# Ces2e, Pyrethroid hydrolase Ces2e, Mus musculus

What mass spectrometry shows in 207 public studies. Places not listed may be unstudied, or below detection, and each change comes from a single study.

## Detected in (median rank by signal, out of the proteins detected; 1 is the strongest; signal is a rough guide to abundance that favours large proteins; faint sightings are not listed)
• intestinal epithelial cells	no. 26 of 7300 (1 study)
• small intestine epithelium	no. 48 of 4200 (2 studies, 32 to 64)
• intestine	no. 110 of 6000 (4 studies, 38 to 460)
• hepatoma cells	no. 210 of 8600 (1 study)
• jejunum	no. 170 of 4500 (4 studies, 100 to 260)
• intestinal organoids	no. 190 of 4600 (3 studies, 97 to 590)
• large intestine	no. 240 of 7300 (1 study)
• cecum	no. 190 of 4200 (1 study)
• small intestine	no. 220 of 5200 (3 studies, 25 to 410)
• colon epithelial cells	no. 320 of 5800 (4 studies, 140 to 920)
• afferent mesenteric lymph	no. 78 of 330 (1 study)
• proximal colon	no. 360 of 5900 (1 study)
• efferent mesenteric lymph	no. 93 of 350 (1 study)
• glomerular endothelial cells	no. 320 of 4000 (1 study)
• intestinal villus	no. 170 of 1000 (1 study)
• hepatocytes	no. 320 of 3300 (5 studies, 110 to 850)
• blood serum	no. 160 of 680 (4 studies, 130 to 210)
• liver	no. 410 of 4300 (91 studies, middle half 280 to 570)
• ileum	no. 260 of 1600 (3 studies, 170 to 300)
• ileum (Mus musculus with Schistosoma mansoni)	no. 230 of 1100 (1 study)
• blood plasma	no. 200 of 610 (12 studies, middle half 180 to 320)
• ascites	no. 320 of 1500 (2 studies, 290 to 350)
• distal colon	no. 740 of 6000 (1 study)
• intestinal juice	no. 190 of 360 (1 study)
• liver endothelial cells	no. 680 of 4100 (1 study)
• synovial fluid	no. 490 of 2000 (1 study)
• pelvis	no. 880 of 6100 (1 study)
• reprogrammed hepatocytes	no. 710 of 3800 (1 study)
• colon enterocytes	no. 450 of 1500 (1 study)
• colon absorptive progenitor cells	no. 480 of 1600 (1 study)
• ovary	no. 1100 of 7900 (1 study)
• femur	no. 980 of 6200 (1 study)
• podocytes	no. 1100 of 7400 (1 study)
• glomeruli	no. 1300 of 9700 (1 study)
• forearm bone	no. 1200 of 6400 (1 study)
• feces	no. 480 of 990 (1 study)
• colon crypt stem cells	no. 620 of 1600 (1 study)
• liver sinusoidal endothelial cells	no. 1300 of 6500 (1 study)
• feces (microbial community with Mus musculus)	no. 460 of 750 (1 study)
• colon epithelium (Mus musculus with Citrobacter rodentium)	no. 1500 of 6300 (1 study)
• intestinal crypt (Paneth cell-enriched)	no. 650 of 1000 (1 study)
• colon	no. 1300 of 3300 (10 studies, middle half 1100 to 1400)
• subcutaneous white adipose tissue	no. 1800 of 5900 (2 studies, 1100 to 2400)
• cerebrospinal fluid	no. 1100 of 2100 (2 studies)
• colonic mucus	no. 990 of 1500 (1 study)
• kidney glomerulus	no. 2400 of 8800 (1 study)
• cecal contents (microbial community with Mus musculus)	no. 1100 of 1800 (1 study)
• spleen	no. 2400 of 8400 (4 studies, 1100 to 3200)
• muscle	no. 1700 of 3500 (1 study)
• bone marrow	no. 2300 of 6200 (1 study)
• cardiomyocytes	no. 2500 of 5500 (1 study)
• lung neutrophils	no. 2100 of 3800 (1 study)
• skeletal muscle	no. 2400 of 4600 (1 study)
• Paneth cells	no. 2400 of 4600 (1 study)
• heart	no. 2400 of 4600 (3 studies, 2300 to 3000)
• gonadal adipose tissue	no. 2900 of 6400 (1 study)
• lung	no. 3100 of 7000 (5 studies, 2700 to 5000)
• kidney	no. 2900 of 5900 (10 studies, middle half 2300 to 3100)
• subcutaneous adipose tissue	no. 3000 of 6200 (2 studies, 1200 to 4800)
• glomerulus	no. 2800 of 5100 (4 studies, 1200 to 3600)
• visceral adipose tissue	no. 3200 of 6300 (2 studies, 1300 to 5000)
• intestinal crypts	no. 2500 of 3800 (2 studies, 2200 to 2800)
• colon (Mus musculus with Citrobacter rodentium)	no. 2800 of 4700 (1 study)
• Paneth cells (Mus musculus with Salmonella enterica)	no. 2800 of 4600 (1 study)
• pancreatic islets	no. 3700 of 7200 (4 studies, 1600 to 4200)
• astrocytes	no. 3500 of 6100 (1 study)
• kidney tubules	no. 3500 of 6100 (2 studies, 3300 to 3600)
• stomach	no. 4000 of 7700 (3 studies, 1700 to 5900)
• Hepa 1-6 cells	no. 4100 of 7800 (1 study)
• brown adipose tissue	no. 5100 of 7900 (1 study)

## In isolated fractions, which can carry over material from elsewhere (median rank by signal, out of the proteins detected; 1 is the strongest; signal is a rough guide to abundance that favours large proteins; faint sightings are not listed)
• intestinal organoids, mitochondria	no. 58 of 2700 (1 study)
• primary hepatocytes, insoluble fraction	no. 130 of 2200 (1 study)
• primary hepatocytes, culture medium	no. 150 of 2900 (1 study)
• liver, cytoplasm	no. 250 of 6600 (1 study)
• blood serum, glycoprotein enrichment	no. 120 of 600 (1 study)
• liver, post-nuclear supernatant	no. 360 of 3800 (1 study)
• liver, membranes	no. 360 of 3500 (1 study)
• reprogrammed hepatocytes, culture medium	no. 270 of 1700 (1 study)
• liver, mitochondria	no. 290 of 1900 (6 studies, 200 to 540)
• hepatocytes, culture medium	no. 350 of 1200 (1 study)
• liver, nucleus	no. 540 of 2800 (1 study)
• brain microvessels, microvascular fragments	no. 2500 of 9100 (1 study)

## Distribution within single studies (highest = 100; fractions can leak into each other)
• liver 100, kidney 11, brain 8
• intestinal villus 100, intestinal crypt (Paneth cell-enriched) 20, intestinal smooth muscle 7
• liver 100, kidney 13, brain 9
• liver 100, large intestine 44, small intestine 16, kidney 10, down to gonadal adipose tissue 2

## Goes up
• germ-free vs conventional microbiota [cecum of adult female C57BL/6J mice]: 1.5× (n=7)
• C. rodentium-attached vs non-attached cells, wild-type infection at 6 dpi [EpCAM+ colonic epithelial cells sorted from distal colon of C57BL/6 mice]: 1.4× (n=3)
• ZNG1 mutant vs wild type, both with Beng50 [cultured mouse cells with mutant ZNG1 vs cultured mouse cells with wild-type ZNG1]: 7.1× (n=4)
• differentiated enterocyte-like state (Wnt inhibition with IWP-2) vs crypt-like state (Wnt stimulation with CHIR99021) [mini-gut organoids grown from mouse Lgr5+ intestinal stem cells in Matrigel]: 11× (n=3)
• differentiated enterocyte-like state (Wnt inhibition with IWP-2) vs crypt-like state (Wnt stimulation with CHIR99021) [culture medium of mini-gut organoids grown from mouse Lgr5+ intestinal stem cells]: 2.9× (n=2)
• differentiated (Wnt inhibition, IWP-2) vs crypt-like (Wnt stimulation, CHIR99021) [mini-gut organoids grown in Matrigel from mouse Lgr5+ intestinal stem cells]: 11× (n=3)
• 4-OHT-induced Cdk8 deletion (Cdk8/19 knockout) vs ethanol vehicle [small intestinal organoids from VillinCreER T2 Cdk8 flox/flox Cdk19 knockout mice]: 1.8× (n=3)
• 4 weeks vs 1 week of age [kidney of C57BL/6J mice]: 1.7× (n=10)
• DEN-induced tumor vs saline-treated liver [mitochondria isolated from liver of adult C3H/HeJ mice]: 4.8× (n=8)
• DEN-induced tumor vs nontumor tissue of DEN-treated mice [mitochondria isolated from liver of adult C3H/HeJ mice]: 7.6× (n=9)
• hepatocyte-specific HyD-LIR-Venus expression (Alb-Cre) vs HyD-LIR flox/flox control without Cre [livers of 5-week-old HyD-LIR flox/flox mice]: 3.9×
• hepatocyte GR knockout vs GFP control, unfed at zeitgeber time 12 [liver of adult Nr3c1 fl/fl mice]: 1.6× (n=6)
• hepatocyte GR knockout vs GFP control, fed at zeitgeber time 14 [liver of adult Nr3c1 fl/fl mice]: 1.5× (n=5)
• hepatocyte GR knockout vs GFP control, fed at zeitgeber time 18 [liver of adult Nr3c1 fl/fl mice]: 1.6× (n=6)
• hepatocyte-specific Atg7 knockout vs control [cytoplasmic fraction of livers from 3-month-old C57BL/6 mice]: 3.5×
• hepatocyte Atg7 knockout with p62 S351A vs control [cytoplasmic fraction of livers from 3-month-old C57BL/6 mice]: 2.9×
• hepatocyte Atg7 knockout with p62 T352A vs control [cytoplasmic fraction of livers from 3-month-old C57BL/6 mice]: 2.7×
• cerulein-induced acute pancreatitis vs sham [pancreas of mice]: 1.6× (n=6)
• dietary restriction vs ad libitum feeding [small intestinal crypts of young mice]: 1.7× (n=4)

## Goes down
• 12 days after Trypanosoma brucei brucei infection vs before infection, in haptoglobin-knockout mice [blood plasma of haptoglobin-knockout mice]: 2.9× (n=3)
• adenine-induced chronic kidney disease vs control diet, both vehicle-treated [blood serum of adult male C57BL/6JCrl mice]: 2.4× (n=5)
• TGFB1 vs untreated, in wild-type hepatocytes [conditioned medium (secretome) of cultured wild-type mouse hepatocytes]: 1.5× (n=4)
• wild-type Citrobacter rodentium infection vs uninfected [intestinal epithelial cells isolated from the colon of mice]: 1.3× (n=2)
• Apc/Smad4 intestinal cancer cachexia vs wild-type littermates, males [liver of C57BL/6N-background mice]: 1.4× (n=2)
• SEKI melanoma xenograft cachexia vs tumour-free controls, males [liver of BALB/c nude mice]: 1.3× (n=2)
• MYC-driven hepatocellular carcinoma (MYC on) vs normal liver (MYC off) [liver of LAP-tTA/tetO-MYC mice]: 4.2× (n=9)
• hepatocyte Tsc1 knockout with RagA GTP vs wild type [livers of adult female mice after 24 h fasting]: 1.5× (n=4)
• advanced NASH (fibrotic) vs normal [liver of mice]: 1.8× (n=8)
• high-fat diet vs regular chow diet, 6 months [liver of Ldlr-deficient mice]: 1.6× (n=6)
• liver-specific Lonp1 knockout vs wild type [liver of mice]: 2.2× (n=3)
• C26 tumour-bearing cachexia vs PBS control, both vehicle-treated [liver of adult male CD2F1 mice]: 2.2× (n=4)
• long-acting glucagon analogue vs vehicle, chow diet [liver of mice]: 6.5× (n=4)
• long-acting glucagon analogue vs vehicle, wild type on high-fat diet [liver of mice]: 3.3× (n=4)
• 450 mOsm/l medium vs 350 mOsm/l control, both at 37 °C [quiescent primary lung fibroblasts from mice, grown to confluence in culture]: 1.4× (n=2)
• 32 °C vs 37 °C, both in 350 mOsm/l medium [quiescent primary lung fibroblasts from mice, grown to confluence in culture]: 1.9× (n=2)

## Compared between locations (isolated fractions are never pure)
• distal vs proximal colon epithelium [Mus musculus]: 2.4× lower (n=4)
• crypt region (Paneth cell-enriched) vs villi [laser-capture microdissected regions of mouse small intestine]: 4.9× lower (n=3)
• villi vs crypts, both pair-fed [Mus musculus]: 5.9× higher (n=7)
• kidney vs brain [Mus musculus]: 1.4× higher (n=2)
• kidney vs liver, ZT4 [Mus musculus nuclear extract]: 3.1× lower (n=3)
• kidney vs liver, ZT7 [Mus musculus nuclear extract]: 3.6× lower (n=3)
• Lgr5-high cells vs Lgr5-low cells [Mus musculus]: 2.9× lower (n=12)
• lobule layer 8 vs lobule layer 1 [hepatocytes sorted by CD73 and E-cadherin from mouse liver]: 3.2× lower (n=5)
• liver vs brain [Mus musculus]: 13× higher (n=2)
• pericentric heterochromatin vs whole nuclei, liver [Mus musculus liver]: quantified only in liver nuclei (n=3)
• liver vs brain [Mus musculus]: 11× higher (n=2)
• lung vs liver [Mus musculus membranes]: quantified only in Liver untreated (n=3)
• lung vs liver, ZT7 [Mus musculus nuclear extract]: 4.9× lower (n=3)
• epithelial cell-enriched fraction vs whole jejunum tissue [Mus musculus]: 4.1× higher (n=9)

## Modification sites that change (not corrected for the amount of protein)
• S552 phosphorylation (Q8BK48): long-acting glucagon analogue vs vehicle, chow diet [liver of mice]: 5.7× lower (n=4)